SNX2B (Sorting nexin 2B), Arabidopsis thaliana

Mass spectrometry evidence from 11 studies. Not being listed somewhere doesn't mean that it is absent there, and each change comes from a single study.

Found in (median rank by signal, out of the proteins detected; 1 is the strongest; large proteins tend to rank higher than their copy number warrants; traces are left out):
root  no. 3400 of 7600 (3 studies, 1100 to 3600)
seed  no. 3500 of 7800 (1 study)
shoot  no. 3000 of 5200 (2 studies, 2100 to 4000)
seedling  no. 3400 of 6300 (3 studies, 2600 to 4100)
whole plant  no. 4600 of 10000 (1 study)

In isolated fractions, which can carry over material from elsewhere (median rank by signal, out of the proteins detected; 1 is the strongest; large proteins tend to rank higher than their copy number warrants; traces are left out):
cultured cells, clathrin-coated vesicles  no. 68 of 3400 (1 study)

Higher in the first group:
nitrogen starvation vs control with nitrogen, in atg5 knockout [Arabidopsis thaliana plants]: 6.8× (n=4)

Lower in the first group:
nitrogen starvation vs control with nitrogen, in atg7 knockout [Arabidopsis thaliana plants]: quantified only in atg7 control (n=4)
nitrogen starvation vs control with nitrogen, in atg8 nine-gene mutant [Arabidopsis thaliana plants]: quantified only in atg8 control (n=4)

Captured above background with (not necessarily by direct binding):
CASP1-TurboID vs plasma membrane TurboID (SYP122) [streptavidin pull-downs from roots of Arabidopsis thaliana seedlings fed biotin]: quantified only in CASP1-TurboID (n=3)